## dus1 (tRNA-dihydrouridine(16/17) synthase [NAD(P)(+)]), Schizosaccharomyces pombe

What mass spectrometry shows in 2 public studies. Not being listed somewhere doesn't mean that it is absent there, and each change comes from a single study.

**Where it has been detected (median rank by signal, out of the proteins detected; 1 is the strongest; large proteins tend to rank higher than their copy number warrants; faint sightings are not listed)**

- cultured cells: no. 1100 of 2300 (1 study)

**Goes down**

- Schizosaccharomyces pombe whole-cell lysates; phosphate-free medium for 8 h vs before starvation: 1.5-fold
- Schizosaccharomyces pombe whole-cell lysates; phosphate-free medium for 12 h vs before starvation: 1.4-fold
- Schizosaccharomyces pombe whole-cell lysates; phosphate-free medium for 24 h vs before starvation: 1.4-fold